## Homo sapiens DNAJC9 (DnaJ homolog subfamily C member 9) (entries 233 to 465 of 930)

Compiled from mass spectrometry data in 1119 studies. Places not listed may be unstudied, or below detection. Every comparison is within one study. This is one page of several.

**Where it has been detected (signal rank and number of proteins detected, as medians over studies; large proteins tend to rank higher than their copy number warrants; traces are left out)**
NCI-H660 cells: no. 1700 of 9500 (1 study)
CD3+ T cells: no. 980 of 3100 (1 study)
cultured cancer cells: no. 1600 of 8300 (1 study)
AML cells: no. 1300 of 5800 (4 studies, 720 to 4500)
cancer-associated fibroblasts: no. 1400 of 6700 (2 studies, 1100 to 1800)
Calu-3 cells (Homo sapiens with Severe acute respiratory syndrome coronavirus 2): no. 1500 of 7400 (3 studies, 1400 to 2000)
MCF-7 cells: no. 1200 of 4600 (32 studies, middle half 940 to 1400)
foreskin fibroblasts: no. 1500 of 7200 (1 study)
CaOV3 cells: no. 1300 of 5000 (1 study)
iPSC-derived neural cells: no. 1600 of 8300 (1 study)
P12-ICHIKAWA cells: no. 1000 of 3300 (1 study)
PSN1 cells: no. 1700 of 8900 (1 study)
B cells: no. 960 of 2900 (3 studies, 640 to 1700)
RS4;11 cells: no. 1400 of 5800 (1 study)
SCC61 cells: no. 1000 of 3300 (1 study)
CD4+ CAR-T cells: no. 1300 of 5100 (1 study)
THP-1 cells: no. 1300 of 5100 (15 studies, middle half 1000 to 1600)
SK-MEL-2 cells: no. 1500 of 6600 (1 study)
ChiPS4 cells: no. 1100 of 3900 (1 study)
osteoblasts: no. 1500 of 7100 (1 study)
BT-549 cells: no. 1400 of 5900 (4 studies, 1200 to 1600)
EGI-1 cells: no. 1400 of 5800 (1 study)
HFFF-TERT fibroblasts (Homo sapiens with Vaccinia virus): no. 1500 of 6900 (2 studies, 1200 to 1800)
SNU-387 cells: no. 1400 of 6300 (2 studies, 1000 to 1900)
naive B cells: no. 1000 of 3300 (2 studies, 860 to 1200)
LS174T cells: no. 1200 of 4700 (2 studies, 1100 to 1400)
EOL-1 cells: no. 1400 of 5900 (1 study)
PL-21 cells: no. 1400 of 5700 (1 study)
Kasumi-1 cells: no. 1200 of 4500 (3 studies, 400 to 1400)
LNCaP-abl cells: no. 790 of 1900 (1 study)
induced regulatory T cells: no. 1100 of 3500 (1 study)
red blood cells: no. 520 of 800 (2 studies, 490 to 550)
Capan-2 cells: no. 900 of 2400 (3 studies, 780 to 1000)
A549 cells (Homo sapiens with Influenza A virus): no. 1600 of 7100 (4 studies, 1100 to 2300)
SKM-1 cells: no. 1400 of 6000 (1 study)
Hep3B2.1-7 cells: no. 1500 of 6600 (1 study)
LM2 cells: no. 1600 of 7400 (1 study)
LS180 cells: no. 2000 of 11000 (1 study)
pericytes (Homo sapiens with Severe acute respiratory syndrome coronavirus 2): no. 1500 of 6500 (1 study)
stem cell-derived cerebral organoids: no. 1400 of 5600 (1 study)
SK-OV-3 cells: no. 1200 of 3900 (5 studies, 1000 to 1600)
induced pluripotent stem cells: no. 1600 of 7500 (16 studies, middle half 1300 to 1800)
OCI-AML5 cells: no. 1500 of 5900 (1 study)
HepG2 cells: no. 1500 of 6200 (19 studies, middle half 1400 to 2300)
H1975 cells: no. 1000 of 3000 (1 study)
PLB-985 cells: no. 1500 of 5900 (1 study)
infected red blood cells (Plasmodium falciparum with Homo sapiens): no. 830 of 1900 (1 study)
GAMG cells: no. 1600 of 7000 (2 studies)
pericytes (Homo sapiens with Human immunodeficiency virus 1 with Severe acute respiratory syndrome coronavirus 2): no. 1500 of 6500 (1 study)
A673 cells: no. 1500 of 5900 (2 studies, 1300 to 1700)
HPDE cells: no. 960 of 2500 (1 study)
HFFF-TERT fibroblasts: no. 1600 of 6900 (2 studies, 1300 to 1900)
vertebra: no. 1500 of 5700 (1 study)
iPSC-derived podocytes: no. 1100 of 3400 (1 study)
MNT-1 cells: no. 1500 of 5800 (2 studies, 900 to 2000)
low-grade serous ovarian carcinoma cell lines: no. 1400 of 5500 (1 study)
hCMEC/D3 cells: no. 1400 of 5500 (2 studies, 670 to 2200)
SUM159PT cells: no. 1500 of 5600 (5 studies, 910 to 2900)
293T cells: no. 1400 of 5400 (2 studies, 1400 to 1500)
Caki-1 cells: no. 1000 of 2800 (2 studies, 1000 to 1100)
HPAC cells: no. 960 of 2400 (3 studies, 940 to 1000)
Flp-In T-REx 293 cells: no. 1800 of 8300 (1 study)
tumor pericytes: no. 1500 of 5600 (1 study)
KM12 cells: no. 1500 of 5500 (2 studies, 600 to 2300)
MelJuSo cells: no. 1400 of 5000 (2 studies, 900 to 1900)
NT2-D1 cells: no. 1400 of 4800 (1 study)
NCI-H1568 cells: no. 1700 of 7200 (1 study)
OKF6/TERT1 cells: no. 1300 of 4100 (1 study)
ovarian clear cell carcinoma cells: no. 1500 of 6100 (1 study)
HT-1080 cells: no. 1400 of 5000 (5 studies, 1100 to 2100)
RKO cells: no. 1400 of 5200 (9 studies, middle half 1300 to 1500)
Ramos cells: no. 1300 of 4500 (5 studies, 680 to 2100)
Huh7 cells: no. 1700 of 7200 (11 studies, middle half 1300 to 2200)
Huh7 cells (Homo sapiens with SARS coronavirus): no. 1600 of 6500 (1 study)
SD-1 cells: no. 1500 of 5700 (1 study)
MM6 cells: no. 1500 of 5900 (1 study)
brain endothelial cells: no. 1800 of 8500 (1 study)
SUIT-2 cells: no. 960 of 2300 (2 studies, 780 to 1100)
Burkitt lymphoma tumor: no. 1400 of 4900 (1 study)
trophectoderm-like cells: no. 1900 of 8600 (1 study)
H1688 cells: no. 940 of 2200 (1 study)
Huh1 cells: no. 1500 of 5900 (2 studies, 1100 to 2000)
ACHN cells: no. 1200 of 3400 (1 study)
U251 cells: no. 1500 of 5400 (3 studies, 1300 to 1600)
jejunal enteroids: no. 1700 of 6700 (1 study)
H460 cells: no. 1400 of 4800 (2 studies, 1100 to 1700)
frontal lobe: no. 1100 of 3000 (1 study)
A431/CCKBR cells: no. 1200 of 3500 (1 study)
pancreatic duct-like organoids: no. 1500 of 5200 (2 studies, 1200 to 1700)
NCI-H23 cells: no. 1500 of 5400 (2 studies, 1100 to 1900)
HUVEC: no. 1700 of 6500 (5 studies, 1100 to 2100)
Patu-T cells: no. 1100 of 2800 (1 study)
monocytes: no. 1100 of 3000 (3 studies, 1100 to 1700)
ES-2 cells: no. 1400 of 4800 (1 study)
Hs 578T cells: no. 1500 of 5600 (2 studies, 1300 to 1800)
MCF10A cells: no. 1600 of 6000 (8 studies, middle half 1300 to 2000)
OCI cells: no. 1100 of 2900 (1 study)
MIA PaCa-2 cells: no. 1600 of 5600 (10 studies, middle half 1000 to 1900)
SK-MEL-28 cells: no. 2200 of 11000 (1 study)
HCA2 fibroblasts: no. 920 of 2000 (1 study)
RERF-LC-KJ cells: no. 1200 of 3300 (1 study)
fibroblasts (Homo sapiens with human cytomegalovirus): no. 1700 of 6600 (1 study)
Huh7 cells (Homo sapiens with Severe acute respiratory syndrome coronavirus 2): no. 1600 of 5900 (2 studies, 1300 to 1900)
786-O cells: no. 910 of 1900 (2 studies, 730 to 1100)
OPM-2 cells: no. 1900 of 8100 (1 study)
AMO-1 cells: no. 1300 of 3900 (2 studies, 1000 to 1600)
reticulocytes: no. 720 of 1200 (1 study)
H4 cells: no. 1500 of 5100 (1 study)
C-28/I2 cells: no. 1300 of 3800 (1 study)
C3A cells: no. 1200 of 3400 (1 study)
Caco-2 cells: no. 1500 of 5200 (5 studies, 540 to 2600)
chronic lymphocytic leukemia cells: no. 1300 of 3800 (3 studies, 1200 to 1400)
retinal pigment epithelium: no. 1800 of 7100 (1 study)
H9 embryonic stem cells: no. 1400 of 4600 (1 study)
A375 cells: no. 1700 of 6000 (13 studies, middle half 1300 to 2100)
MO3.13 cells: no. 960 of 2000 (3 studies, 660 to 1600)
CD8+ T cell clones: no. 1100 of 2800 (1 study)
aortic endothelial cells: no. 1700 of 6100 (2 studies, 1400 to 2000)
HFFF-TERT fibroblasts (Homo sapiens with Human betaherpesvirus 5): no. 1900 of 7800 (1 study)
MDA-MB-415 cells: no. 1400 of 4000 (1 study)
OMM2.5 cells: no. 1300 of 3400 (1 study)
VCaP cells: no. 1700 of 6300 (2 studies)
NIH:OVCAR-3 cells: no. 1500 of 4900 (1 study)
A2780 cells: no. 1700 of 6100 (4 studies, 1500 to 1800)
OCI-AML3 cells: no. 1400 of 4300 (3 studies, 980 to 1500)
naive pluripotent stem cells: no. 1400 of 4300 (1 study)
peripheral blood leukocytes: no. 1400 of 4100 (1 study)
SCaBER cells: no. 1600 of 5400 (1 study)
THP-1 cells (Homo sapiens with Semliki Forest virus): no. 1500 of 4900 (1 study)
H1299 cells: no. 1900 of 7300 (3 studies, 1000 to 2000)
Huh-7 Lunet cells: no. 1100 of 2700 (1 study)
PL45 cells: no. 1100 of 2500 (1 study)
acute myeloid leukemia cells: no. 1400 of 4300 (1 study)
T-REx-293 cells: no. 1900 of 7100 (2 studies, 1800 to 1900)
ML-2 cells: no. 1700 of 5800 (1 study)
HPNE cells: no. 1600 of 4900 (1 study)
intrahepatic cholangiocarcinoma cell lines: no. 1100 of 2700 (1 study)
bone marrow leukemic blasts: no. 1000 of 2200 (1 study)
BxPC-3 cells: no. 1100 of 2400 (1 study)
brain microvascular endothelial cells: no. 1500 of 4900 (5 studies, 970 to 1800)
HFFF-TERT fibroblasts (Homo sapiens with human cytomegalovirus): no. 1700 of 5800 (1 study)
blood neutrophils: no. 1400 of 3900 (8 studies, middle half 1100 to 1600)
VM-Cub-1 cells: no. 1100 of 2400 (1 study)
H1792 cells: no. 1200 of 2900 (1 study)
blood: no. 1300 of 3400 (1 study)
MFM223 and MDA-MB-231 cells: no. 1900 of 6900 (1 study)
kidney endothelial cells: no. 2100 of 8500 (1 study)
PEO1 cells: no. 1800 of 6300 (1 study)
neural stem cell spheroids: no. 1200 of 2600 (1 study)
TT cells: no. 2000 of 8100 (1 study)
kidney organoids: no. 1400 of 3800 (2 studies, 780 to 2000)
LX-2 cells: no. 1900 of 7300 (2 studies, 1500 to 2400)
skin mast cells: no. 1200 of 2900 (1 study)
Huh7 xenograft tumor (Homo sapiens with Mus musculus): no. 1500 of 4400 (1 study)
OE33 cells: no. 1500 of 4600 (2 studies, 1000 to 2000)
bladder cancer cell lines: no. 1600 of 4900 (1 study)
RD cells: no. 2000 of 7700 (2 studies, 990 to 3000)
lentoid bodies: no. 2100 of 8700 (1 study)
pancreatic stellate cells: no. 1500 of 4200 (1 study)
K029A cells: no. 1900 of 6600 (1 study)
SIG-M5 cells: no. 1800 of 5800 (1 study)
cerebral organoids: no. 1700 of 5400 (9 studies, middle half 1300 to 2200)
iPSC-derived midbrain progenitor cells: no. 1900 of 6700 (1 study)
fibroblasts (Homo sapiens with Murine respirovirus): no. 2000 of 7300 (1 study)
umbilical vein endothelial cells: no. 1700 of 5400 (5 studies, 1100 to 2100)
ME-1 cells: no. 1800 of 5800 (1 study)
BJ-5ta cells: no. 1900 of 6400 (1 study)
NCI-H1650 cells: no. 1300 of 3300 (1 study)
LN-229 cells: no. 1200 of 2900 (1 study)
glioblastoma cells: no. 2000 of 7200 (3 studies, 1600 to 4100)
RPE1 cells: no. 1300 of 3000 (5 studies, 590 to 1900)
adipose tissue mast cells: no. 1300 of 3000 (1 study)
Calu-3 cells: no. 2000 of 7400 (2 studies, 1500 to 2600)
pelvis: no. 1700 of 5400 (1 study)
C1R cells: no. 1100 of 2200 (1 study)
Huh7 cells (Homo sapiens with MERS coronavirus): no. 1900 of 6900 (1 study)
lung: no. 2000 of 7300 (4 studies, 1600 to 2700)
KYSE-270 cells: no. 2100 of 8300 (1 study)
liver sinusoidal endothelial cells: no. 1900 of 6800 (1 study)
H441 cells: no. 2100 of 7600 (3 studies, 1600 to 2100)
LUHMES cells: no. 1600 of 4700 (2 studies, 1500 to 1800)
intermediate monocytes: no. 1500 of 4100 (1 study)
RPTEC/TERT1 cells: no. 1400 of 3300 (2 studies, 1200 to 1500)
podocytes: no. 1200 of 2700 (2 studies, 1200 to 1300)
iPSC-derived astrocytes (Homo sapiens with JC polyomavirus): no. 2100 of 7600 (1 study)
skull: no. 1700 of 5100 (1 study)
Hs 766T cells: no. 1100 of 2100 (1 study)
sperm: no. 1200 of 2400 (6 studies, 1100 to 3800)
LS1034 cells: no. 2100 of 7900 (1 study)
LM3 cells: no. 1800 of 5300 (1 study)
MKN45 cells: no. 1200 of 2400 (1 study)
Caki-2 cells: no. 1400 of 3300 (1 study)
iPS cells: no. 1500 of 3800 (4 studies, 880 to 1800)
neuroepithelial stem cells: no. 1400 of 3200 (1 study)
fibroblasts: no. 2000 of 6800 (5 studies, 1800 to 3700)
glioma stem cells: no. 2100 of 7000 (3 studies, 1600 to 2300)
triple-negative breast cancer cells: no. 1200 of 2300 (1 study)
IMR-32 cells: no. 1400 of 3200 (1 study)
endothelial cells: no. 1600 of 4300 (1 study)
tonsil: no. 1700 of 5000 (1 study)
cortical plate: no. 1300 of 2600 (1 study)
pancreas: no. 1900 of 6200 (1 study)
esophagus: no. 1700 of 4600 (4 studies, 600 to 3700)
iPSC-derived cardiomyocytes: no. 1900 of 6200 (5 studies, 940 to 2800)
H4 neuroglioma cells: no. 1500 of 3500 (1 study)
CFPAC-1 cells: no. 1200 of 2200 (2 studies, 1100 to 1200)
OVSAHO cells: no. 1700 of 5000 (1 study)
VL-17A cells: no. 1900 of 6100 (1 study)
iPSC-derived myoblasts: no. 1900 of 5700 (1 study)
lung endothelial cells: no. 2300 of 8500 (1 study)
pelvis bone marrow: no. 1900 of 5500 (1 study)
differentiated SH-SY5Y cells: no. 920 of 1300 (1 study)
endothelial colony forming cells: no. 2300 of 8300 (1 study)
lung adenocarcinoma cells: no. 2100 of 7100 (2 studies, 1100 to 3200)
articular chondrocytes: no. 2100 of 7200 (1 study)
HPAF-II cells: no. 1600 of 3800 (2 studies, 1400 to 1700)
keratinocytes: no. 1600 of 4200 (5 studies, 840 to 2300)
spleen: no. 1400 of 3200 (1 study)
pancreatic cancer cell lines: no. 1500 of 3500 (1 study)
synovial membrane: no. 2100 of 7000 (1 study)
trophectoderm stem cells: no. 1400 of 3000 (1 study)
JJN-3 cells: no. 2400 of 8400 (1 study)
LP-1 cells: no. 2300 of 8100 (1 study)
BT40 cells: no. 1800 of 4600 (1 study)
enteroids: no. 2100 of 6300 (1 study)
dermal lymphatic endothelial cells: no. 1800 of 4600 (1 study)
adipose-derived stem cells: no. 1400 of 3100 (1 study)
BE(2)-C cells: no. 1900 of 5400 (2 studies, 1300 to 2600)
A375R cells: no. 2000 of 5600 (1 study)
ARPE-19 cells: no. 2100 of 6600 (2 studies, 1800 to 2400)
N/TERT keratinocytes: no. 1800 of 4700 (1 study)
melanoma: no. 2300 of 7300 (3 studies, 1900 to 3100)
trophoblast stem cells: no. 1900 of 5200 (2 studies)